## Proteins co-immunoprecipitated with HA-tagged Mmm1b from Trichomonas vaginalis

Trichomonas vaginalis is an anaerobic parasitic protist with hydrogenosomes in place of conventional mitochondria. Mmm1 is the ER-anchored subunit of the ER-mitochondria encounter structure (ERMES), a tether whose SMP-domain subunits form a channel for phospholipid transfer; this parasite carries several Mmm1 paralogs, of which Mmm1b is one. HA-tagged Mmm1b was expressed in the cells, complexes were stabilized with the crosslinker DSP and captured on anti-HA beads, and the result was compared with wild-type cells processed the same way.

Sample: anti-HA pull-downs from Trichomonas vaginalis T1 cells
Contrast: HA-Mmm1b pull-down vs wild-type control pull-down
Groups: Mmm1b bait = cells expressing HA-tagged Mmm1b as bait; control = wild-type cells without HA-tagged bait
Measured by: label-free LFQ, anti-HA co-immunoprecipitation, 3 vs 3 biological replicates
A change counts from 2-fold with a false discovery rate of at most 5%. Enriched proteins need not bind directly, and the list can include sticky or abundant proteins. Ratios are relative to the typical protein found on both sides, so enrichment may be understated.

Of 785 proteins tested, 90 were enriched.

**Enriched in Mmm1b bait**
TVAG_107710 (DnaK protein): 64x, 3/3 agree; TVAG_305730 (DnaJ domain containing protein): 22x, 3/3 agree; TVAG_291920 (DnaK protein): 21x, 3/3 agree; TVAG_163000 (Cytosolic heat shock protein 70, putative): 16x, 3/3 agree; TVAG_317210 (DnaJ domain containing protein): 14x, 3/3 agree; TVAG_056730 (Clan CA, family C19, ubiquitin hydrolase-like cysteine peptidase): 14x, 3/3 agree; TVAG_153560 (Heat shock protein, putative): 13x, 3/3 agree; TVAG_151220 (Cytoplasmic heat shock protein 70): 11x, 3/3 agree; TVAG_461020 (ABC transporter family protein): 9.1x, 3/3 agree; TVAG_527180 (Small GTP-binding protein, putative): 8.6x, 3/3 agree; TVAG_220990 (TPR Domain containing protein): 7.2x, 3/3 agree; TVAG_084290 (DnaK protein): 7.1x, 3/3 agree; TVAG_499790 (Uncharacterized protein): 6.9x, 2/2 agree; TVAG_369130 (Bap-like): 6.4x, 3/3 agree; TVAG_069560 (TPR Domain containing protein): 6.3x, 3/3 agree; TVAG_106390 (Small Rab GTPase RabC1): 6.2x, 3/3 agree; TVAG_049830 (Pyridine nucleotide-disulphide oxidoreductase family protein): 6.1x, 3/3 agree; TVAG_108450 (Small GTP-binding protein, putative): 5.8x, 3/3 agree; TVAG_038250 (Ras-related protein Rab): 5.8x, 3/3 agree; TVAG_000750 (Prefoldin subunit 3): 5.8x, 3/3 agree; TVAG_152670 (Uncharacterized protein): 5.5x, 3/3 agree; TVAG_222450 (Small GTP-binding protein, putative): 5.4x, 3/3 agree; TVAG_430220 (Small GTP-binding protein, putative): 5.1x, 3/3 agree; TVAG_372200 (Alpha-1,3/1,6-mannosyltransferase ALG2): 4.9x, 3/3 agree; TVAG_580280 (Small GTP-binding protein, putative): 4.9x, 3/3 agree; Rac1 (Rac1-related protein): 4.8x, 3/3 agree; TVAG_047800 (Ras-related protein Rab-1): 4.7x, 3/3 agree; TVAG_300910 (Small Rab GTPase Rab5c): 4.7x, 3/3 agree; TVAG_494470 (Uncharacterized protein): 4.7x, 3/3 agree; TVAG_169060 (Cdc42 homolog, putative): 4.7x, 3/3 agree.
TVAG_080400 (Ras-related protein Rab-21): 4.6x, 3/3 agree; TVAG_136580 (DnaK protein): 4.6x, 3/3 agree; TVAG_315190 (non-specific serine/threonine protein kinase): 4.5x, 3/3 agree; Rab6a (Small Rab GTPase Rab6a): 4.5x, 3/3 agree; TVAG_441960 (Polyubiquitin, putative): 4.5x, 3/3 agree; TVAG_329350 (Small Rab GTPase RabX15): 4.4x, 3/3 agree; TVAG_349870 (Small Rab GTPase RabD4): 4.4x, 3/3 agree; TVAG_202040 (Small GTP-binding protein, putative): 4.2x, 3/3 agree; TVAG_454490 (Purine nucleoside phosphorylase, putative): 4x, 3/3 agree; HMP31 (Hydrogenosomal membrane protein 31): 3.9x, 3/3 agree; TVAG_384490 (Small Rab GTPase RabB1): 3.9x, 3/3 agree; TVAG_300850 (I/LWEQ domain-containing protein): 3.8x, 3/3 agree; TVAG_159790 (KE2 family protein): 3.7x, 3/3 agree; Rab1a (Ras-related protein Rab-1): 3.6x, 3/3 agree; TVAG_423170 (TPR Domain containing protein): 3.6x, 3/3 agree; TVAG_226350 (Adaptor complexes medium subunit family protein): 3.6x, 3/3 agree; TVAG_001840 (small monomeric GTPase): 3.6x, 3/3 agree; TVAG_195450 (Lecithin:cholesterol acyltransferase family protein): 3.6x, 3/3 agree; TVAG_079570 (Small GTP-binding protein, putative): 3.4x, 3/3 agree; TVAG_572140 (Multidrug resistance protein, putative): 3.4x, 3/3 agree; TVAG_098000 (Uncharacterized protein): 3.3x, 3/3 agree; TVAG_312090 (SacI homology domain containing protein): 3.2x, 3/3 agree; TVAG_028320 (DUF3447 domain-containing protein): 3.2x, 3/3 agree; TVAG_177320 (MRH domain-containing protein): 3.2x, 3/3 agree; TVAG_359510 (Nucleoside phosphorylase domain-containing protein): 3.1x, 3/3 agree; TVAG_357210 (Small GTP-binding protein, putative): 3.1x, 3/3 agree; TVAG_090090 (Clan MH, family M20, peptidase T-like metallopeptidase): 3x, 3/3 agree; TVAG_430670 (adenosine deaminase): 3x, 3/3 agree; TVAG_247370 (Prenyltransferase alpha-alpha toroid domain-containing protein): 3x, 3/3 agree; TVAG_169740 (Small Rab GTPase Rab11a): 3x, 3/3 agree.
TVAG_148040 (ADP-ribosylation factor 1, putative): 2.9x, 3/3 agree; TVAG_124590 (Small Rab GTPase RabA4): 2.9x, 3/3 agree; TVAG_149090 (Actin): 2.9x, 3/3 agree; TVAG_416510 (adenosine deaminase): 2.9x, 3/3 agree; TVAG_262220 (ADP-ribosylation factor-like protein 2): 2.9x, 3/3 agree; TVAG_408160 (small monomeric GTPase): 2.8x, 3/3 agree; TVAG_196270 (Tubulin alpha chain): 2.8x, 3/3 agree.

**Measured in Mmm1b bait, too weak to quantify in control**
TVAG_159810 (Small Rab GTPase RabA1): 3/3 replicates; TVAG_194830 (SMP-LTD domain-containing protein): 3/3 replicates; TVAG_479220 (DnaK protein): 3/3 replicates; TVAG_090470 (Actin): 3/3 replicates; TVAG_433990 (DnaJ domain containing protein): 3/3 replicates; TVAG_295640 (Uncharacterized protein): 3/3 replicates; TVAG_498380 (Small Rab GTPase RabC6): 3/3 replicates; TVAG_206350 (Coiled-coil protein, putative): 3/3 replicates; TVAG_542460 (ABC transporter family protein): 3/3 replicates; TVAG_135700 (Proteasome endopeptidase complex, putative): 3/3 replicates; TVAG_171680 (SMP-LTD domain-containing protein): 3/3 replicates; TVAG_317730 (Uncharacterized protein): 3/3 replicates; TVAG_190360 (ATPase domain-containing protein): 3/3 replicates.
TVAG_116380 (Uncharacterized protein): 3/3 replicates; TVAG_191110 (DnaK protein): 3/3 replicates; TVAG_515920 (Uncharacterized protein): 3/3 replicates; TVAG_489360 (Small GTP-binding protein, putative): 3/3 replicates; TVAG_346790 (Aldehyde dehydrogenase): 3/3 replicates; TVAG_119750 (Small GTP-binding protein, putative): 3/3 replicates; TVAG_008100 (Small Rab GTPase RabC5): 3/3 replicates; TVAG_474970 (Uncharacterized protein): 3/3 replicates; TVAG_297320 (Small Rab GTPase Rab6a): 3/3 replicates; TVAG_182190 (Coatomer epsilon subunit family protein): 3/3 replicates.

Two SMP-LTD domain proteins, the lipid-transfer domain shared by ERMES subunits, were detected only with the bait, consistent with assembly of Mmm1b into an SMP-domain complex. The most enriched proteins are Hsp70/DnaK-type chaperones and DnaJ co-chaperones, which commonly bind overexpressed tagged proteins. Many small GTPases of the Rab family are also enriched, pointing to co-captured membrane-trafficking machinery.